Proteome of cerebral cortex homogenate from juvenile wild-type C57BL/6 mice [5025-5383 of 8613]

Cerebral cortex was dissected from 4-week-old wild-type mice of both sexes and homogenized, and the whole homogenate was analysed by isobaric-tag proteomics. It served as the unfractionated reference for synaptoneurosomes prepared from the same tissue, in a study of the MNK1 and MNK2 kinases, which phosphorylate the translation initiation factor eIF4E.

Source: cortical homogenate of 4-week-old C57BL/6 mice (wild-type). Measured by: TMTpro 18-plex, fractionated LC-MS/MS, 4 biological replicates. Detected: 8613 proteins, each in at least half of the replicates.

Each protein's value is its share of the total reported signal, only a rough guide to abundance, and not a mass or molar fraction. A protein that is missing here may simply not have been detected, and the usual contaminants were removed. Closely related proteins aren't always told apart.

| Gene | Accession | Protein | Share (ppm) |
| --- | --- | --- | --- |
| Znf330 | Q922H9 | Zinc finger protein 330 | 34 |
| Tpd52l1 | O54818 | Tumor protein D53 | 34 |
| Rcan1 | Q9JHG6 | Calcipressin-1 | 34 |
| Nek7 | Q9ES74 | Serine/threonine-protein kinase Nek7 | 34 |
| Sos2 | Q02384 | Son of sevenless homolog 2 | 34 |
| Lrtm2 | Q8BGX3 | Leucine-rich repeat and transmembrane domain-containing protein 2 | 34 |
| Eif1ax/Eif1a | Q8BMJ3 | Eukaryotic translation initiation factor 1A, X-chromosomal | 34 |
| Gca | Q8VC88 | Grancalcin | 34 |
| Myrip | Q8K3I4 | Rab effector MyRIP | 34 |
| Nfib | P97863 | Nuclear factor 1 B-type | 34 |
| Ncbp2 | Q9CQ49 | Nuclear cap-binding protein subunit 2 | 34 |
| Coil | Q5SU73 | Coilin | 34 |
| Commd4 | Q9CQ02 | COMM domain-containing protein 4 | 34 |
| Ctsz | Q9WUU7 | Cathepsin Z | 34 |
| Scg5 | P12961 | Neuroendocrine protein 7B2 | 34 |
| Ciao3 | Q7TMW6 | Cytosolic iron-sulfur assembly component 3 | 34 |
| Nap1l5 | Q9JJF0 | Nucleosome assembly protein 1-like 5 | 34 |
| Crebbp | P45481 | Histone lysine acetyltransferase CREBBP | 34 |
| Mbd3 | Q9Z2D8 | Methyl-CpG-binding domain protein 3 | 34 |
| Csnk1g1 | Q8BTH8 | Casein kinase I isoform gamma-1 | 34 |
| Ankrd44 | B2RXR6 | Serine/threonine-protein phosphatase 6 regulatory ankyrin repeat subunit B | 34 |
| Pdyn | O35417 | Proenkephalin-B | 34 |
| Ankhd1 | E9Q1M6 | Ankyrin repeat and KH domain containing 1 | 34 |
| Scaf1 | Q5U4C3 | Splicing factor, arginine/serine-rich 19 | 34 |
| Prkdc | P97313 | DNA-dependent protein kinase catalytic subunit | 34 |
| Znf706 | Q9D115 | Zinc finger protein 706 | 34 |
| Q9CYS6 | Q9CYS6 | Uncharacterized protein C2orf72 homolog | 34 |
| Tmsb15l | Q8C0W0 | Thymosin beta 15b like | 34 |
| Bloc1s2 | Q9CWG9 | Biogenesis of lysosome-related organelles complex 1 subunit 2 | 34 |
| Kcnj6 | P48542 | G protein-activated inward rectifier potassium channel 2 | 34 |
| Dcaf11 | Q91VU6 | DDB1- and CUL4-associated factor 11 | 34 |
| Necap2 | Q9D1J1 | Adaptin ear-binding coat-associated protein 2 | 33 |
| Otulin | Q3UCV8 | Ubiquitin thioesterase otulin | 33 |
| Fkbp9 | Q9Z247 | Peptidyl-prolyl cis-trans isomerase FKBP9 | 33 |
| Cpeb4 | Q7TN98 | Cytoplasmic polyadenylation element-binding protein 4 | 33 |
| Dync2i1 | Q8C761 | Cytoplasmic dynein 2 intermediate chain 1 | 33 |
| Dhx32 | Q8BZS9 | Putative pre-mRNA-splicing factor ATP-dependent RNA helicase DHX32 | 33 |
| Dph2 | Q9CR25 | 2-(3-amino-3-carboxypropyl)histidine synthase subunit 2 | 33 |
| Elavl4 | Q61701 | ELAV-like protein 4 | 33 |
| Pptc7 | Q6NVE9 | Protein phosphatase PTC7 homolog | 33 |
| Gba1 | P17439 | Lysosomal acid glucosylceramidase | 33 |
| Timm8b | P62077 | Mitochondrial import inner membrane translocase subunit Tim8 B | 33 |
| Dmac2l | Q9CRA7 | ATP synthase subunit s, mitochondrial | 33 |
| Rims3 | Q80U57 | Regulating synaptic membrane exocytosis protein 3 | 33 |
| Fhod3 | Q76LL6 | FH1/FH2 domain-containing protein 3 | 33 |
| Cdk5r2 | O35926 | Cyclin-dependent kinase 5 activator 2 | 33 |
| Znf365 | Q8BG89 | Protein ZNF365 | 33 |
| Cyp4f14 | Q9EP75 | Leukotriene-B4 omega-hydroxylase 3 | 33 |
| Dhps | Q3TXU5 | Deoxyhypusine synthase | 33 |
| Clns1a | Q61189 | Methylosome subunit pICln | 33 |
| Lrfn3 | Q8BLY3 | Leucine-rich repeat and fibronectin type-III domain-containing protein 3 | 33 |
| Smad2 | Q62432 | Mothers against decapentaplegic homolog 2 | 33 |
| Tmem106b | Q80X71 | Transmembrane protein 106B | 33 |
| Nxn | P97346 | Nucleoredoxin | 33 |
| Nudt3 | Q9JI46 | Diphosphoinositol polyphosphate phosphohydrolase 1 | 33 |
| Flnc | Q8VHX6 | Filamin-C | 33 |
| Nol9 | Q3TZX8 | Polynucleotide 5'-hydroxyl-kinase NOL9 | 33 |
| Adgrg1 | Q8K209 | Adhesion G-protein coupled receptor G1 | 33 |
| Rabl2 | E9Q9D5 | Rab-like protein 2A | 33 |
| Tmem132d | Q76HP3 | Transmembrane protein 132D | 33 |
| Ppil2 | Q9D787 | RING-type E3 ubiquitin-protein ligase PPIL2 | 33 |
| Tomm5 | B1AXP6 | Mitochondrial import receptor subunit TOM5 homolog | 33 |
| Fgd1 | P52734 | FYVE, RhoGEF and PH domain-containing protein 1 | 33 |
| Znf207 | Q9JMD0 | BUB3-interacting and GLEBS motif-containing protein ZNF207 | 33 |
| Washc3 | Q9CR27 | WASH complex subunit 3 | 33 |
| Aldh16a1 | Q571I9 | Aldehyde dehydrogenase family 16 member A1 | 33 |
| Mrps21 | P58059 | Small ribosomal subunit protein bS21m | 33 |
| B3glct | Q8BHT6 | Beta-1,3-glucosyltransferase | 33 |
| Bri3bp | Q8BXV2 | BRI3-binding protein | 33 |
| Acot1 | O55137 | Acyl-coenzyme A thioesterase 1 | 33 |
| Ttc9b | Q9D6E4 | Tetratricopeptide repeat protein 9B | 33 |
| Tmem201 | A2A8U2 | Transmembrane protein 201 | 33 |
| Ctr9 | Q62018 | RNA polymerase-associated protein CTR9 homolog | 33 |
| Igkc | P01837 | Immunoglobulin kappa constant | 33 |
| H1f10 | Q80ZM5 | H1 histone family, member X | 33 |
| Tmem151b | Q68FE7 | Transmembrane protein 151B | 33 |
| Mtcl2 | E1U8D0 | Microtubule cross-linking factor 2 | 33 |
| Ppp1r11 | Q8K1L5 | E3 ubiquitin-protein ligase PPP1R11 | 33 |
| Mettl26 | Q9DCS2 | Methyltransferase-like 26 | 33 |
| Wdr5 | P61965 | WD repeat-containing protein 5 | 33 |
| Serpina1d | Q00897 | Alpha-1-antitrypsin 1-4 | 33 |
| Zfyve19 | Q9DAZ9 | Abscission/NoCut checkpoint regulator | 33 |
| Sez6 | Q7TSK2 | Seizure protein 6 | 33 |
| Ethe1 | Q9DCM0 | Persulfide dioxygenase ETHE1, mitochondrial | 33 |
| Pla2g15 | Q8VEB4 | Lysosomal phospholipase A and acyltransferase | 33 |
| Nfat5 | Q9WV30 | Nuclear factor of activated T-cells 5 | 33 |
| F8a1 | Q00558 | 40-kDa huntingtin-associated protein | 33 |
| Ptpmt1 | Q66GT5 | Phosphatidylglycerophosphatase and protein-tyrosine phosphatase 1 | 33 |
| Enpp5 | Q9EQG7 | Ectonucleotide pyrophosphatase/phosphodiesterase family member 5 | 33 |
| Rps6ka1 | P18653 | Ribosomal protein S6 kinase alpha-1 | 33 |
| Smad5 | P97454 | Mothers against decapentaplegic homolog 5 | 33 |
| Rundc3b | Q6PDC0 | RUN domain-containing protein 3B | 33 |
| Edem3 | Q2HXL6 | ER degradation-enhancing alpha-mannosidase-like protein 3 | 33 |
| Pdcl | Q9DBX2 | Phosducin-like protein | 33 |
| Lsm3 | P62311 | U6 snRNA-associated Sm-like protein LSm3 | 33 |
| Pnck | Q9QYK9 | Calcium/calmodulin-dependent protein kinase type 1B | 33 |
| Smpdl3a | P70158 | Cyclic GMP-AMP phosphodiesterase SMPDL3A | 33 |
| Fgf1 | P61148 | Fibroblast growth factor 1 | 32 |
| Naa30 | Q8CES0 | N-alpha-acetyltransferase 30 | 32 |
| Rai14 | Q9EP71 | Ankycorbin | 32 |
| Tatdn1 | Q6P8M1 | Deoxyribonuclease TATDN1 | 32 |
| Ythdc1 | E9Q5K9 | YTH domain-containing protein 1 | 32 |
| Dhrs13 | Q5SS80 | Dehydrogenase/reductase SDR family member 13 | 32 |
| Kcnc3 | Q63959 | Voltage-gated potassium channel KCNC3 | 32 |
| Eepd1 | Q3TGW2 | Endonuclease/exonuclease/phosphatase family domain-containing protein 1 | 32 |
| Sox9/Sox8 | Q04887 | Transcription factor SOX-9 | 32 |
| Tmem178a | Q9CZ16 | Transmembrane protein 178A | 32 |
| Nhsl3 | A2A7S8 | NHS-like protein 3 | 32 |
| Adpgk | Q8VDL4 | ADP-dependent glucokinase | 32 |
| Abca7 | Q91V24 | ATP-binding cassette sub-family A member 7 | 32 |
| Tox4 | Q8BU11 | TOX high mobility group box family member 4 | 32 |
| Crhbp | Q60571 | Corticotropin-releasing factor-binding protein | 32 |
| Tnip1 | Q9WUU8 | TNFAIP3-interacting protein 1 | 32 |
| Atp5f1e | P56382 | ATP synthase F(1) complex subunit epsilon, mitochondrial | 32 |
| Cacnb2 | Q8CC27 | Voltage-dependent L-type calcium channel subunit beta-2 | 32 |
| Pggt1b | Q8BUY9 | Geranylgeranyl transferase type-1 subunit beta | 32 |
| Pes1 | Q9EQ61 | Pescadillo homolog | 32 |
| Ablim3 | Q69ZX8 | Actin-binding LIM protein 3 | 32 |
| Mrps26 | Q80ZS3 | Small ribosomal subunit protein mS26 | 32 |
| Ankrd34b | Q3UUF8 | Ankyrin repeat domain-containing protein 34B | 32 |
| Rprd1a | Q8VDS4 | Regulation of nuclear pre-mRNA domain-containing protein 1A | 32 |
| Rftn1 | Q6A0D4 | Raftlin | 32 |
| Spcs2 | Q9CYN2 | Signal peptidase complex subunit 2 | 32 |
| Plekha7 | Q3UIL6 | Pleckstrin homology domain-containing family A member 7 | 32 |
| Ago3 | Q8CJF9 | Protein argonaute-3 | 32 |
| Gbp7 | Q91Z40 | Guanylate-binding protein 7 | 32 |
| Mcc | G3UW40 | Mutated in colorectal cancers | 32 |
| Ppp2r2b | Q6ZWR4 | Serine/threonine-protein phosphatase 2A 55 kDa regulatory subunit B beta isoform | 32 |
| Emc6 | Q9CQW0 | ER membrane protein complex subunit 6 | 32 |
| Tdrp | Q8C5P7 | Testis development-related protein | 32 |
| Mydgf | Q9CPT4 | Myeloid-derived growth factor | 32 |
| Cog4 | Q8R1U1 | Conserved oligomeric Golgi complex subunit 4 | 32 |
| Adam17 | Q9Z0F8 | Disintegrin and metalloproteinase domain-containing protein 17 | 32 |
| Ptprr | Q62132 | Receptor-type tyrosine-protein phosphatase R | 32 |
| Lrch1 | P62046 | Leucine-rich repeat and calponin homology domain-containing protein 1 | 32 |
| Nudt18 | Q3U2V3 | 8-oxo-dGDP phosphatase NUDT18 | 32 |
| Eng | Q63961 | Endoglin | 32 |
| Slc14a1 | Q8VHL0 | Urea transporter 1 | 32 |
| Mta3 | Q924K8 | Metastasis-associated protein MTA3 | 32 |
| Ubr7 | Q8BU04 | Putative E3 ubiquitin-protein ligase UBR7 | 32 |
| Creb1/Crem | Q01147 | Cyclic AMP-responsive element-binding protein 1 | 32 |
| Tamalin | Q9JJA9 | General receptor for phosphoinositides 1-associated scaffold protein | 32 |
| Heph | Q9Z0Z4 | Hephaestin | 32 |
| Thnsl2 | Q80W22 | Threonine synthase-like 2 | 32 |
| Dcp1a | Q91YD3 | mRNA-decapping enzyme 1A | 32 |
| Fam163b | Q8BUM6 | Protein FAM163B | 32 |
| Mettl17 | Q3U2U7 | Ribosome assembly protein METTL17, mitochondrial | 32 |
| Crip1 | P63254 | Cysteine-rich protein 1 | 32 |
| Cast | P51125 | Calpastatin | 32 |
| Ankh | Q9JHZ2 | Mineralization regulator ANKH | 32 |
| Dpp7 | Q9ET22 | Dipeptidyl peptidase 2 | 32 |
| Ube2r2 | Q6ZWZ2 | Ubiquitin-conjugating enzyme E2 R2 | 32 |
| Thbs4 | Q9Z1T2 | Thrombospondin-4 | 32 |
| Cab39l | Q9DB16 | Calcium-binding protein 39-like | 32 |
| Ldlr | P35951 | Low-density lipoprotein receptor | 32 |
| Rprd2 | Q6NXI6 | Regulation of nuclear pre-mRNA domain-containing protein 2 | 32 |
| Stard7 | Q8R1R3 | StAR-related lipid transfer protein 7, mitochondrial | 32 |
| Phax | Q9JJT9 | Phosphorylated adapter RNA export protein | 32 |
| Rspry1 | Q8BVR6 | RING finger and SPRY domain-containing protein 1 | 32 |
| Stk38 | Q91VJ4 | Serine/threonine-protein kinase 38 | 32 |
| Ric8b | Q80XE1 | Chaperone Ric-8B | 32 |
| Nudcd2 | Q9CQ48 | NudC domain-containing protein 2 | 32 |
| Scaf8 | Q6DID3 | SR-related and CTD-associated factor 8 | 32 |
| Htatip2 | Q9Z2G9 | Protein HTATIP2 | 32 |
| Caskin2 | Q8VHK1 | Caskin-2 | 32 |
| Dnlz | Q9D113 | DNL-type zinc finger protein | 31 |
| Fbxo7 | Q3U7U3 | F-box only protein 7 | 31 |
| Fgfr1 | P16092 | Fibroblast growth factor receptor 1 | 31 |
| Dpy19l1 | A6X919 | Protein C-mannosyl-transferase DPY19L1 | 31 |
| Nlk | O54949 | Serine/threonine-protein kinase NLK | 31 |
| Rab3ip | Q68EF0 | Rab-3A-interacting protein | 31 |
| Tmed8 | Q3UHI4 | Protein TMED8 | 31 |
| Cabp1 | Q9JLK7 | Calcium-binding protein 1 | 31 |
| Kpna4 | O35343 | Importin subunit alpha-3 | 31 |
| Exosc8 | Q9D753 | Exosome complex component RRP43 | 31 |
| Scn4b | Q7M729 | Sodium channel regulatory subunit beta-4 | 31 |
| Pelo | Q80X73 | Protein pelota homolog | 31 |
| Arhgap17 | Q3UIA2 | Rho GTPase-activating protein 17 | 31 |
| Rgs19 | Q9CX84 | Regulator of G-protein signaling 19 | 31 |
| Cyp4x1 | Q6A152 | Cytochrome P450 4X1 | 31 |
| Carmil3 | Q3UFQ8 | Capping protein, Arp2/3 and myosin-I linker protein 3 | 31 |
| Xrcc4 | Q924T3 | DNA repair protein XRCC4 | 31 |
| Xiap | Q60989 | E3 ubiquitin-protein ligase XIAP | 31 |
| Fam107a | Q78TU8 | Actin-associated protein FAM107A | 31 |
| Exph5 | Q0VAV2 | Exophilin-5 | 31 |
| Inpp5k | Q8C5L6 | Inositol polyphosphate 5-phosphatase K | 31 |
| Dpy19l3 | Q71B07 | Protein C-mannosyl-transferase DPY19L3 | 31 |
| Znf532 | Q6NXK2 | Zinc finger protein 532 | 31 |
| Fibcd1 | A2AV25 | Fibrinogen C domain-containing protein 1 | 31 |
| Mob2 | Q8VI63 | MOB kinase activator 2 | 31 |
| Lyn | P25911 | Tyrosine-protein kinase Lyn | 31 |
| Phf5a | P83870 | PHD finger-like domain-containing protein 5A | 31 |
| Mboat2 | Q8R3I2 | Membrane-bound glycerophospholipid O-acyltransferase 2 | 31 |
| Zmym4 | A2A791 | Zinc finger MYM-type protein 4 | 31 |
| Tgs1 | Q923W1 | Trimethylguanosine synthase | 31 |
| Acot8 | P58137 | Acyl-coenzyme A thioesterase 8 | 31 |
| Uprt | B1AVZ0 | Uracil phosphoribosyltransferase homolog | 31 |
| Nalcn | Q8BXR5 | Sodium leak channel NALCN | 31 |
| Yod1 | Q8CB27 | Ubiquitin thioesterase OTU1 | 31 |
| Hycc1 | Q6P9N1 | Hyccin | 31 |
| Tmem178b | M0QWJ9 | Transmembrane protein 178B | 31 |
| Dnajc27 | Q8CFP6 | DnaJ homolog subfamily C member 27 | 31 |
| Ubl5 | Q9EPV8 | Ubiquitin-like protein 5 | 31 |
| R3hcc1 | Q8BSI6 | R3H and coiled-coil domain-containing protein 1 | 31 |
| Nphp1 | Q9QY53 | Nephrocystin-1 | 31 |
| Man1a2 | P39098 | Mannosyl-oligosaccharide 1,2-alpha-mannosidase IB | 31 |
| Epb42 | P49222 | Protein 4.2 | 31 |
| Rgl1 | Q60695 | Ral guanine nucleotide dissociation stimulator-like 1 | 31 |
| Ccn3 | Q64299 | CCN family member 3 | 31 |
| Chka | O54804 | Choline kinase alpha | 31 |
| Eeig1 | Q78T81 | Early estrogen-induced gene 1 protein | 31 |
| Eef1akmt1 | Q9CY45 | EEF1A lysine methyltransferase 1 | 31 |
| Col12a1 | Q60847 | Collagen alpha-1(XII) chain | 31 |
| Rpe | Q8VEE0 | Ribulose-phosphate 3-epimerase | 31 |
| Galk2 | Q68FH4 | N-acetylgalactosamine kinase | 31 |
| Lamp5 | Q9D387 | Lysosome-associated membrane glycoprotein 5 | 31 |
| Timm22 | Q9CQ85 | Mitochondrial import inner membrane translocase subunit Tim22 | 31 |
| Pcgf2 | P23798 | Polycomb group RING finger protein 2 | 31 |
| Fam117b | Q3U3E2 | Protein FAM117B | 31 |
| Crppa | Q5RJG7 | D-ribitol-5-phosphate cytidylyltransferase | 31 |
| Trip4 | Q9QXN3 | Activating signal cointegrator 1 | 31 |
| Tmco1 | Q921L3 | Calcium load-activated calcium channel | 31 |
| Rpf2 | Q9JJ80 | Ribosome production factor 2 homolog | 31 |
| Arhgef26 | D3YYY8 | Rho guanine nucleotide exchange factor 26 | 31 |
| Pcdhgb6 | Q91XX4 | Protocadherin gamma B6 | 31 |
| Arnt2 | Q61324 | Aryl hydrocarbon receptor nuclear translocator 2 | 31 |
| S100a16 | Q9D708 | Protein S100-A16 | 31 |
| Selenof | Q9ERR7 | Selenoprotein F | 31 |
| Hscb | Q8K3A0 | Iron-sulfur cluster co-chaperone protein HscB | 31 |
| Il18 | P70380 | Interleukin-18 | 31 |
| Ahnak2 | A0A7N9VR94 | AHNAK nucleoprotein 2 | 30 |
| Atp11a | P98197 | Phospholipid-transporting ATPase IH | 30 |
| Lias | Q99M04 | Lipoyl synthase, mitochondrial | 30 |
| Pbxip1 | Q3TVI8 | Pre-B-cell leukemia transcription factor-interacting protein 1 | 30 |
| Mrpl16 | Q99N93 | Large ribosomal subunit protein uL16m | 30 |
| Usp45 | Q8K387 | Ubiquitin carboxyl-terminal hydrolase 45 | 30 |
| Trub1 | Q8C0D0 | Pseudouridylate synthase TRUB1 | 30 |
| Nsg2 | P47759 | Neuronal vesicle trafficking-associated protein 2 | 30 |
| Prelp | Q9JK53 | Prolargin | 30 |
| Smyd3 | Q9CWR2 | Histone-lysine N-methyltransferase SMYD3 | 30 |
| Tpbg | Q9Z0L0 | Trophoblast glycoprotein | 30 |
| Fastkd5 | Q7TMV3 | FAST kinase domain-containing protein 5, mitochondrial | 30 |
| Gpat4 | Q8K2C8 | Glycerol-3-phosphate acyltransferase 4 | 30 |
| Mapkap1 | Q8BKH7 | Target of rapamycin complex 2 subunit MAPKAP1 | 30 |
| Ubac2 | Q8R1K1 | Ubiquitin-associated domain-containing protein 2 | 30 |
| Smg7 | Q5RJH6 | Nonsense-mediated mRNA decay factor SMG7 | 30 |
| Fastkd2 | Q922E6 | FAST kinase domain-containing protein 2, mitochondrial | 30 |
| Dcun1d2 | Q8BZJ7 | DCN1-like protein 2 | 30 |
| Hsd17b7 | O88736 | 3-keto-steroid reductase/17-beta-hydroxysteroid dehydrogenase 7 | 30 |
| Ulk1 | O70405 | Serine/threonine-protein kinase ULK1 | 30 |
| Usp54 | Q8BL06 | Ubiquitin carboxyl-terminal hydrolase 54 | 30 |
| Ercc2 | O08811 | General transcription and DNA repair factor IIH helicase subunit XPD | 30 |
| Coch | Q62507 | Cochlin | 30 |
| Fgfr1op2 | Q9CRA9 | FGFR1 oncogene partner 2 homolog | 30 |
| Alg11 | Q3TZM9 | GDP-Man:Man(3)GlcNAc(2)-PP-Dol alpha-1,2-mannosyltransferase | 30 |
| Raver1 | Q9CW46 | Ribonucleoprotein PTB-binding 1 | 30 |
| Rgs20 | Q9QZB1 | Regulator of G-protein signaling 20 | 30 |
| Sfn | O70456 | 14-3-3 protein sigma | 30 |
| Fut8 | Q9WTS2 | Alpha-(1,6)-fucosyltransferase | 30 |
| Fitm2 | P59266 | Acyl-coenzyme A diphosphatase FITM2 | 30 |
| Lmln | Q8BMN4 | Leishmanolysin-like peptidase | 30 |
| Lpcat3 | Q91V01 | Lysophospholipid acyltransferase 5 | 30 |
| Rbfox1 | Q9JJ43 | RNA binding protein fox-1 homolog 1 | 30 |
| Hlcs | Q920N2 | Biotin--protein ligase | 30 |
| Vkorc1l1 | Q6TEK5 | Vitamin K epoxide reductase complex subunit 1-like protein 1 | 30 |
| Lpcat2 | Q8BYI6 | Lysophosphatidylcholine acyltransferase 2 | 30 |
| Tpmt | O55060 | Thiopurine S-methyltransferase | 30 |
| Colgalt1 | Q8K297 | Procollagen galactosyltransferase 1 | 30 |
| Idi1 | P58044 | Isopentenyl-diphosphate Delta-isomerase 1 | 30 |
| Ltbp4 | Q8K4G1 | Latent-transforming growth factor beta-binding protein 4 | 30 |
| Dpp4 | P28843 | Dipeptidyl peptidase 4 | 30 |
| Hcls1 | P49710 | Hematopoietic lineage cell-specific protein | 30 |
| Pak6 | Q3ULB5 | Serine/threonine-protein kinase PAK 6 | 30 |
| Pts | Q9R1Z7 | 6-pyruvoyl tetrahydrobiopterin synthase | 30 |
| Cyb5a | P56395 | Cytochrome b5 | 30 |
| Lclat1 | Q3UN02 | Lysocardiolipin acyltransferase 1 | 30 |
| Entpd5 | Q9WUZ9 | Ectonucleoside triphosphate diphosphohydrolase 5 | 30 |
| Bcl7a | Q9CXE2 | B-cell CLL/lymphoma 7 protein family member A | 30 |
| Gdpgp1 | Q3TLS3 | GDP-D-glucose phosphorylase 1 | 30 |
| Ica1l | Q3TY65 | Islet cell autoantigen 1-like protein | 30 |
| Arl2 | Q9D0J4 | ADP-ribosylation factor-like protein 2 | 29 |
| Slc15a2 | Q9ES07 | Solute carrier family 15 member 2 | 29 |
| Prmt7 | Q922X9 | Protein arginine N-methyltransferase 7 | 29 |
| Rint1 | Q8BZ36 | RAD50-interacting protein 1 | 29 |
| Tspan14 | Q8QZY6 | Tetraspanin-14 | 29 |
| Tle5 | P63002 | TLE family member 5 | 29 |
| Afap1 | Q80YS6 | Actin filament-associated protein 1 | 29 |
| Dock6 | Q8VDR9 | Dedicator of cytokinesis protein 6 | 29 |
| Itga5 | P11688 | Integrin alpha-5 | 29 |
| Tmem186 | Q9CR76 | Transmembrane protein 186 | 29 |
| Kcnc2 | Q14B80 | Voltage-gated potassium channel KCNC2 | 29 |
| Mrpl55 | Q9CZ83 | Large ribosomal subunit protein mL55 | 29 |
| Yeats4 | Q9CR11 | YEATS domain-containing protein 4 | 29 |
| Fndc3a | Q8BX90 | Fibronectin type-III domain-containing protein 3A | 29 |
| Fdx2 | Q9CPW2 | Ferredoxin-2, mitochondrial | 29 |
| Inpp5e | Q9JII1 | Phosphatidylinositol polyphosphate 5-phosphatase type IV | 29 |
| Ap4e1 | Q80V94 | AP-4 complex subunit epsilon-1 | 29 |
| Ptrhd1 | D3Z4S3 | Putative peptidyl-tRNA hydrolase PTRHD1 | 29 |
| Eif2d | Q61211 | Eukaryotic translation initiation factor 2D | 29 |
| Mrpl18 | Q9CQL5 | Large ribosomal subunit protein uL18m | 29 |
| Txnl4a | P83877 | Thioredoxin-like protein 4A | 29 |
| Rabif | Q91X96 | Guanine nucleotide exchange factor MSS4 | 29 |
| Grcc10 | O35127 | Protein C10 | 29 |
| Ndc1 | Q8VCB1 | Nucleoporin NDC1 | 29 |
| Slc25a35 | Q5SWT3 | Solute carrier family 25 member 35 | 29 |
| Dguok | Q9QX60 | Deoxyguanosine kinase, mitochondrial | 29 |
| Saraf | Q8R3Q0 | Store-operated calcium entry-associated regulatory factor | 29 |
| Tmcc3 | Q8R310 | Transmembrane and coiled-coil domain protein 3 | 29 |
| Lrp8 | Q924X6 | Low-density lipoprotein receptor-related protein 8 | 29 |
| Hsf1 | P38532 | Heat shock factor protein 1 | 29 |
| Herc3 | A6H6S0 | Hect domain and RLD 3 | 29 |
| Wtap | Q9ER69 | Pre-mRNA-splicing regulator WTAP | 29 |
| Npc1 | O35604 | NPC intracellular cholesterol transporter 1 | 29 |
| Eef1akmt2 | Q9D853 | EEF1A lysine methyltransferase 2 | 29 |
| Tefm | Q5SSK3 | Transcription elongation factor, mitochondrial | 29 |
| Kctd10 | Q922M3 | BTB/POZ domain-containing adapter for CUL3-mediated RhoA degradation protein 3 | 29 |
| Qrich1 | Q3UA37 | Transcriptional regulator QRICH1 | 29 |
| Ift22 | Q9DAI2 | Intraflagellar transport protein 22 homolog | 29 |
| Ripor2 | Q80U16 | Rho family-interacting cell polarization regulator 2 | 29 |
| Ppp1r18 | Q8BQ30 | Phostensin | 29 |
| Usp33 | Q8R5K2 | Ubiquitin carboxyl-terminal hydrolase 33 | 29 |
| Rnd2 | Q9QYM5 | Rho-related GTP-binding protein RhoN | 29 |
| Cck | P09240 | Cholecystokinin | 29 |
| Actbl2 | Q8BFZ3 | Beta-actin-like protein 2 | 29 |
| Ddx20 | Q9JJY4 | Probable ATP-dependent RNA helicase DDX20 | 29 |
| Ctu2 | Q3U308 | Cytoplasmic tRNA 2-thiolation protein 2 | 29 |
| Rnf141 | Q99MB7 | RING finger protein 141 | 29 |
| Arhgef40 | Q3UPH7 | Rho guanine nucleotide exchange factor 40 | 29 |
| Uggt2 | E9Q4X2 | UDP-glucose:glycoprotein glucosyltransferase 1 | 29 |
| Urgcp | Q5NCI0 | Up-regulator of cell proliferation | 29 |
| Tspan6 | O70401 | Tetraspanin-6 | 29 |
| Gal3st3 | P61315 | Galactose-3-O-sulfotransferase 3 | 28 |
| Ubap2 | Q91VX2 | Ubiquitin-associated protein 2 | 28 |
| Wdr17 | H3BLI8 | WD repeat domain 17 | 28 |
| Aup1 | P70295 | Lipid droplet-regulating VLDL assembly factor AUP1 | 28 |
| Csnk1g2 | Q8BVP5 | Casein kinase I isoform gamma-2 | 28 |
| Psmg2 | Q9EST4 | Proteasome assembly chaperone 2 | 28 |
| Tmem245 | B1AZA5 | Transmembrane protein 245 | 28 |
| Lamp2 | P17047 | Lysosome-associated membrane glycoprotein 2 | 28 |
| Gng5 | Q80SZ7 | Guanine nucleotide-binding protein G(I)/G(S)/G(O) subunit gamma-5 | 28 |
| Gusb | P12265 | Beta-glucuronidase | 28 |
| Pkp2 | Q9CQ73 | Plakophilin-2 | 28 |
| Nubpl | Q9CWD8 | Iron-sulfur cluster transfer protein NUBPL | 28 |
| Wnk3 | Q80XP9 | Serine/threonine-protein kinase WNK3 | 28 |
| Ascc1 | Q9D8Z1 | Activating signal cointegrator 1 complex subunit 1 | 28 |
| Ufc1 | Q9CR09 | Ubiquitin-fold modifier-conjugating enzyme 1 | 28 |
| Gpr17 | Q6NS65 | Uracil nucleotide/cysteinyl leukotriene receptor | 28 |
| Mrpl20 | Q9CQL4 | Large ribosomal subunit protein bL20m | 28 |
| Txndc17 | Q9CQM5 | Thioredoxin domain-containing protein 17 | 28 |
| Ddx18 | Q8K363 | ATP-dependent RNA helicase DDX18 | 28 |
| Slc12a4 | Q9JIS8 | Solute carrier family 12 member 4 | 28 |
| Trim56 | Q80VI1 | E3 ubiquitin-protein ligase TRIM56 | 28 |
| Crlf3 | Q9Z2L7 | Cytokine receptor-like factor 3 | 28 |
| Galm | Q8K157 | Galactose mutarotase | 28 |
| Slirp | Q9D8T7 | SRA stem-loop-interacting RNA-binding protein, mitochondrial | 28 |
| Nde1 | Q9CZA6 | Nuclear distribution protein nudE homolog 1 | 28 |
| Phactr2 | F7D4H5 | Phosphatase and actin regulator | 28 |
| Chd8 | Q09XV5 | Chromodomain-helicase-DNA-binding protein 8 | 28 |
| Psen1 | P49769 | Presenilin-1 | 28 |